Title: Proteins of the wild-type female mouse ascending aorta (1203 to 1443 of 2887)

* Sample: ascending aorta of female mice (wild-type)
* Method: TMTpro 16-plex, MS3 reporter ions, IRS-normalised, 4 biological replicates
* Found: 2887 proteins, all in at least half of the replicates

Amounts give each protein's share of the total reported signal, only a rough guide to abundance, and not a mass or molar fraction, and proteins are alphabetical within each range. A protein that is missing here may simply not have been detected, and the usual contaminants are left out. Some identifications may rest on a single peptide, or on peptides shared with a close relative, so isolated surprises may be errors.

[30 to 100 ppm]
* Aars1
* Abcc9
* Abcd3
* Add3
* Ago1
* Aimp2
* Ak1
* Ak2
* Aldh1l2
* Ap1g1
* Ap3m1
* Appl1
* Arhgef2
* Arpc5l
* Asrgl1
* Atad1
* Atp1b1
* Atp5if1
* Atp5me
* Atp6v0a1
* Bin1
* Bsg
* Bzw1
* Ca2
* Cacybp
* Calm1
* Cast
* Cbr1
* Cbr3
* Cd34
* Cenpv
* Clcc1
* Clec3b
* Clic1
* Clip1
* Col19a1
* Col4a5
* Colgalt1
* Cops5
* Coq6
* Cox5a
* Cr1l
* Crkl
* Csnk1a1
* Csnk2a1
* Cul3
* Cyb5r1
* Cyc1
* Dctn4
* Ddt
* Dek
* Dnajc3
* Dpm1
* Ehbp1l1
* Eif2a
* Eif3h
* Eif3m
* Eif5b
* Emb
* Epb42
* Epdr1
* Epn2
* Ergic1
* Ergic3
* Erp29
* Ethe1
* Ewsr1
* Exoc2
* Exoc5
* Fabp4
* Fam3c
* Fech
* Fhl3
* Fis1
* Fkbp10
* Fmo5
* Gna11
* Gna13
* Gnao1
* Gnaq
* Gnb4
* Golga3
* Gpc4
* Grhpr
* Gyg1
* H3-5
* H6pd
* Hexa
* Hgs
* Hk2
* Hm13
* Hnrnph3
* Hnrnpul1
* Hook3
* Hprt1
* Hpx
* Hspa1l
* Hspa4l
* Hspb7
* Icam1
* Ilf2
* Impa1
* Ipo5
* Ipo8
* Iqgap3
* Ist1
* Isyna1
* Itga2b
* Itih2
* Jagn1
* Kdsr
* Kgd4
* Kidins220
* Kyat3
* Lamp2
* Lars1
* Lrrc57
* Luc7l2
* Macrod1
* Magt1
* Map1lc3b
* Map1s
* Mapk1
* Mapre1
* Marveld1
* Mcur1
* Mfn2
* Mpc1
* Mta2
* Mthfd1l
* Mtor
* Myadm
* Mybbp1a
* Naca
* Nampt
* Ndufa12
* Ndufb4
* Ndufb5
* Ndufs8
* Nfix
* Nlrx1
* Olfml2b
* Otogl
* Pam
* Pcmt1
* Pcolce
* Pdap1
* Pdcd10
* Pde3a
* Pecam1
* Pef1
* Pip4k2a
* Ppp1r12c
* Ppp1r9b
* Preb
* Prkag1
* Prpf40a
* Prps1
* Psmb2
* Psmb3
* Psmd14
* Psmd5
* Psme2
* Ptk2
* Ptpn11
* Puf60
* Rab12
* Rab27a
* Rab3d
* Rab5a
* Rad23b
* Ranbp2
* Rcn1
* Rheb
* Rpl18
* Rpl32-ps
* Rps26
* Rras2
* Ruvbl2
* Sar1a
* Sec11a
* Sec24c
* Sec63
* Sepsecs
* Septin5
* Serinc3
* Serpina1a
* Serpina3n
* Sf3b6
* Sfxn1
* Sgca
* Sh3gl1
* Sh3glb1
* Slc12a4
* Slk
* Smarca5
* Snrpa1
* Snrpd3
* Snx1
* Snx6
* Sord
* Sparcl1
* Specc1
* Srrt
* Ssr4
* Ssrp1
* Stag1
* Steap3
* Stx12
* Sulf1
* Tecr
* Tfam
* Timp3
* Tm9sf3
* Tmem38b
* Tmx1
* Tnc
* Tnpo1
* Top1
* Tor1aip1
* Tpd52l2
* Tpp1
* Tpr
* Trim47
* Trio
* Tst
* Tuba1a
* Tuba1c
* Uaca
* Ube2n
* Ubtf
* Uchl1
* Uqcr10
* Vps25
* Vps26a
* Vwa8
* Wls
* Ybx1
* Zbtb20
* Zc2hc1a
* Znf207